== DIPK2A – Divergent protein kinase domain 2A in Homo sapiens (entries 1 to 158 of 317) ==

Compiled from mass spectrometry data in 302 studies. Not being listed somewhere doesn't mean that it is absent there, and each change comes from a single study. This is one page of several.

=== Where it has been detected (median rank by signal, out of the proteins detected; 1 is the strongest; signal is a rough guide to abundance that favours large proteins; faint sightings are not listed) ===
- lens capsule	rank 54 of 680 (2 studies, 53 to 55)
- NT2-D1 cells	rank 840 of 4800 (1 study)
- anterior lens capsule	rank 1000 of 5500 (1 study)
- CHLA-266 cells	rank 920 of 2700 (1 study)
- NCI-H660 cells	rank 2000 of 9500 (1 study)
- KYSE-270 cells	rank 1900 of 8300 (1 study)
- iPSC-derived cardioids	rank 1600 of 4600 (1 study)
- cardiac organoids	rank 1700 of 5000 (2 studies, 680 to 2600)
- Hep3B2.1-7 cells	rank 1900 of 6600 (1 study)
- MOLM-13 cells	rank 1600 of 3800 (1 study)
- differentiated neural progenitor cells	rank 2100 of 5900 (1 study)
- differentiated neurons	rank 1500 of 3200 (1 study)
- MO3.13 cells	rank 1500 of 3100 (1 study)
- Merkel cell carcinoma xenograft tumor (Homo sapiens with Mus musculus)	rank 2900 of 11000 (1 study)
- D283 Med cells	rank 2700 of 9600 (1 study)
- retinal pigment epithelium	rank 2400 of 7100 (1 study)
- mesenchymal stem cells	rank 2500 of 7500 (1 study)
- midbrain organoids	rank 2300 of 6300 (1 study)
- iPSC-derived dopaminergic neurons	rank 2800 of 8800 (1 study)
- HFFF-TERT fibroblasts (Homo sapiens with human cytomegalovirus)	rank 2300 of 5800 (1 study)
- iPSC-derived midbrain progenitor cells	rank 2600 of 6700 (1 study)
- neuroepithelial stem cells	rank 1800 of 3200 (1 study)
- SU.86.86 cells	rank 2800 of 7900 (1 study)
- pancreatic duct-like organoids	rank 2100 of 4200 (1 study)
- iPSC-derived cardiomyocytes	rank 2500 of 6200 (5 studies, 1600 to 4100)
- induced hepatocytes	rank 2500 of 5900 (1 study)
- HAP1 cells	rank 2800 of 7200 (8 studies, middle half 2200 to 3800)
- A673 cells	rank 2700 of 6300 (1 study)
- CD34+ hematopoietic stem/progenitor cells	rank 2800 of 7000 (1 study)
- PEO1 cells	rank 2700 of 6300 (1 study)
- VM-Cub-1 cells	rank 1700 of 2400 (1 study)
- granulosa cells	rank 2300 of 4600 (3 studies, 1800 to 2400)
- KM12C cells	rank 2800 of 6800 (1 study)
- microglia	rank 2900 of 7200 (1 study)
- lentoid bodies	rank 3300 of 8700 (1 study)
- T47D cells	rank 2700 of 5600 (3 studies, 2200 to 3700)
- cerebral organoids	rank 3000 of 6800 (3 studies, 1900 to 4100)
- LS180 cells	rank 3800 of 11000 (1 study)
- iPSC-derived cardiac cells	rank 3000 of 6800 (1 study)
- Purkinje cells	rank 2100 of 3400 (1 study)
- iPSC-derived astrocytes (Homo sapiens with JC polyomavirus)	rank 3200 of 7600 (1 study)
- K029A cells	rank 2900 of 6300 (1 study)
- iPSC-derived neural cells	rank 3300 of 8300 (1 study)
- embryoid bodies	rank 3100 of 7200 (1 study)
- prostate cancer organoids	rank 3200 of 7100 (1 study)
- temporal artery	rank 2400 of 4200 (1 study)
- Huh7 cells	rank 3300 of 7600 (7 studies, 2100 to 5000)
- bladder cancer cell lines	rank 2600 of 4900 (1 study)
- ARPE-19 cells	rank 3500 of 8300 (1 study)
- articular chondrocytes	rank 3200 of 7200 (1 study)
- H4 cells	rank 2700 of 5100 (1 study)
- Caco-2 cells (Homo sapiens with Severe acute respiratory syndrome coronavirus 2)	rank 3300 of 7400 (1 study)
- kidney organoids	rank 2500 of 4200 (1 study)
- Caco-2 cells	rank 3300 of 7400 (1 study)
- EA.hy926 cells	rank 3400 of 7900 (2 studies, 3200 to 3700)
- OV231 cells	rank 3300 of 7200 (1 study)
- occipital artery	rank 2600 of 4200 (1 study)
- prostate cancer cells	rank 3700 of 8400 (2 studies, 2900 to 4400)
- KM12SM cells	rank 3300 of 6700 (1 study)
- Calu-3 cells	rank 3500 of 7400 (2 studies, 2700 to 4300)
- HMy2.C1R cells	rank 3600 of 7700 (1 study)
- endothelial cells	rank 2700 of 4300 (1 study)
- colorectal tumor	rank 3700 of 8000 (2 studies, 1400 to 5900)
- IMR-90 cells	rank 3500 of 7500 (1 study)
- induced pluripotent stem cells	rank 3600 of 7800 (11 studies, middle half 3100 to 4500)
- HT-1080 cells	rank 3800 of 8500 (2 studies, 3500 to 4200)
- valve interstitial cells	rank 3600 of 7600 (1 study)
- GP2d cells	rank 3300 of 6200 (1 study)
- 1321N1 cells	rank 4400 of 11000 (1 study)
- KM12 cells	rank 3100 of 5500 (2 studies, 2800 to 3400)
- umbilical vein endothelial cells	rank 3300 of 6200 (2 studies, 2500 to 4100)
- pluripotent stem cells	rank 3200 of 5600 (1 study)
- HFFF2 cells (Homo sapiens with Human betaherpesvirus 5)	rank 3500 of 6800 (1 study)
- PL-21 cells	rank 3200 of 5700 (1 study)
- Ishikawa cells	rank 3500 of 6800 (1 study)
- ChiPS4 cells	rank 2700 of 3900 (1 study)
- CD4+ T cells	rank 3800 of 7700 (1 study)
- COR-L24 cells	rank 4000 of 8500 (1 study)
- blood platelets	rank 2800 of 4100 (1 study)
- SK-MEL-28 cells	rank 4600 of 11000 (1 study)
- bile duct	rank 3000 of 4600 (1 study)
- OCI-AML5 cells	rank 3400 of 5900 (1 study)
- fibroblasts	rank 3900 of 7500 (2 studies, 3400 to 4300)
- placenta barrier model	rank 3700 of 7000 (1 study)
- MFM223 and MDA-MB-231 cells	rank 3700 of 6900 (1 study)
- HLE-B3 cells	rank 3100 of 4600 (1 study)
- HFFF2 cells	rank 3700 of 6700 (1 study)
- ovarian clear cell carcinoma cells	rank 3500 of 6100 (1 study)
- LM2 cells	rank 3900 of 7400 (1 study)
- carotid atherosclerotic plaque	rank 3000 of 4400 (1 study)
- Ramos cells	rank 3300 of 5400 (2 studies, 2100 to 4600)
- liver sinusoidal endothelial cells	rank 3800 of 6800 (1 study)
- iPSC-derived neurons	rank 3900 of 7400 (2 studies, 3000 to 4800)
- sperm	rank 3700 of 6800 (2 studies, 2600 to 4900)
- brain microvascular endothelial cells	rank 3700 of 6500 (2 studies, 3400 to 4100)
- BJ-5ta cells	rank 3700 of 6400 (1 study)
- LS174T cells	rank 3600 of 6000 (1 study)
- SNU-C5 cells (Homo sapiens with Escherichia coli)	rank 4500 of 9100 (1 study)
- TEX cells	rank 3800 of 6800 (1 study)
- Calu-3 cells (Homo sapiens with Severe acute respiratory syndrome coronavirus 2)	rank 4000 of 7400 (3 studies, 3000 to 5200)
- brain endothelial cells	rank 4300 of 8500 (1 study)
- mesangial cells	rank 3900 of 6800 (1 study)
- OVCAR-3 cells	rank 4400 of 8700 (2 studies, 3500 to 5300)
- skin organoid epidermis	rank 4000 of 7100 (1 study)
- RKO cells	rank 3700 of 5900 (1 study)
- liver	rank 3800 of 6300 (2 studies, 3100 to 4400)
- induced neurons	rank 4400 of 8700 (2 studies, 4000 to 4900)
- RCC4 cells	rank 3800 of 6300 (1 study)
- medulloblastoma	rank 4300 of 8200 (1 study)
- dermal microvascular endothelial cells	rank 3800 of 6500 (1 study)
- liver spheroids	rank 3700 of 5900 (1 study)
- 22Rv1 cells	rank 3800 of 6300 (2 studies, 3500 to 4200)
- kidney endothelial cells	rank 4400 of 8500 (1 study)
- medulloblastoma tumor	rank 4400 of 8300 (1 study)
- HepG2 cells	rank 4400 of 8200 (7 studies, 3500 to 6300)
- Flp-In T-REx 293 cells	rank 4400 of 8300 (1 study)
- TT cells	rank 4400 of 8100 (1 study)
- N/TERT-1 keratinocytes	rank 4000 of 6900 (1 study)
- HEK293T cells (Homo sapiens with Severe acute respiratory syndrome coronavirus 2)	rank 3500 of 5200 (1 study)
- SW1463 cells	rank 4500 of 8600 (1 study)
- OECM-1 cells	rank 4000 of 6700 (1 study)
- A549 cells (Homo sapiens with Simian adenovirus Y25 with Severe acute respiratory syndrome coronavirus 2)	rank 3900 of 6400 (1 study)
- TIG-3 cells	rank 4000 of 6700 (1 study)
- monocyte-derived macrophages	rank 3700 of 5700 (1 study)
- SNU-C5 cells	rank 4400 of 8000 (1 study)
- fibroblasts (Homo sapiens with Murine respirovirus)	rank 4200 of 7300 (1 study)
- MM1 cells	rank 3800 of 5900 (1 study)
- MCF-7 cells	rank 4400 of 7800 (9 studies, middle half 3500 to 5100)
- HL-60 cells	rank 3600 of 5400 (3 studies, 1500 to 3700)
- Hs 578T cells	rank 3800 of 5800 (1 study)
- MD55A3 cells	rank 4400 of 7700 (1 study)
- aortic endothelial cells	rank 4700 of 8600 (1 study)
- HFFF-TERT fibroblasts (Homo sapiens with Human betaherpesvirus 5)	rank 4200 of 7000 (2 studies, 3800 to 4600)
- PC-3 cells	rank 4800 of 9000 (1 study)
- cardiac endothelial cells	rank 4600 of 8400 (1 study)
- LNCaP cells	rank 4100 of 6400 (2 studies, 3800 to 4400)
- SIG-M5 cells	rank 3900 of 5800 (1 study)
- Kasumi-1 cells	rank 3900 of 5900 (1 study)
- GAMG cells	rank 4100 of 6600 (1 study)
- lung endothelial cells	rank 4700 of 8500 (1 study)
- OE33 cells	rank 3800 of 5500 (1 study)
- ovarian tumor	rank 4400 of 7300 (3 studies, 4200 to 4900)
- HEK293 cells	rank 4600 of 7900 (14 studies, middle half 3900 to 4900)
- PLB-985 cells	rank 4000 of 5900 (1 study)
- skin fibroblasts	rank 4100 of 6300 (2 studies, 2300 to 5800)
- Huh7 cells (Homo sapiens with MERS coronavirus)	rank 4300 of 6900 (1 study)
- pericytes	rank 4200 of 6500 (1 study)
- foreskin fibroblasts	rank 4400 of 7200 (1 study)
- DKFZ-BT40 cells	rank 3900 of 5600 (1 study)
- K562 cells	rank 4300 of 7000 (5 studies, 2400 to 5100)
- embryonic stem cells	rank 4700 of 8100 (4 studies, 4100 to 5900)
- THP-1 cells	rank 4000 of 6000 (2 studies)
- H441 cells	rank 4600 of 7700 (2 studies, 3900 to 5300)
- fibroblasts (Homo sapiens with Human betaherpesvirus 5)	rank 4300 of 6900 (1 study)
- SUM159PT cells	rank 3900 of 5600 (3 studies, 1500 to 4100)
- DKFZ-BT66 cells	rank 3900 of 5700 (1 study)
- iPSC-derived macrophages	rank 5000 of 9100 (1 study)
- iPSC-derived astrocytes	rank 4400 of 6900 (2 studies, 4100 to 4700)